nmt1a, Glycylpeptide N-tetradecanoyltransferase, Danio rerio

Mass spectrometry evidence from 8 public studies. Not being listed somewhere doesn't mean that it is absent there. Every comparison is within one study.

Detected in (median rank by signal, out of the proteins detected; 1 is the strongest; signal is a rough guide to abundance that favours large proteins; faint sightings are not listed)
  PAC2 cells | #840 of 6400 (1 study)
  eye | #1000 of 2700 (1 study)
  liver | #1500 of 5200 (1 study)
  larval trunk | #1600 of 5700 (1 study)
  endothelial cells | #960 of 2000 (1 study)
  larva | #1800 of 6000 (1 study)
  atrium | #2000 of 5300 (1 study)
  ventricle | #2000 of 5000 (1 study)
  sperm | #2700 of 4700 (1 study)

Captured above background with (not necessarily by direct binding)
  AHA-labeled (12 h, night) vs unlabeled control — BONCAT (DBCO-agarose click) pull-downs from whole zebrafish larvae — quantified only in AHA night (n=3)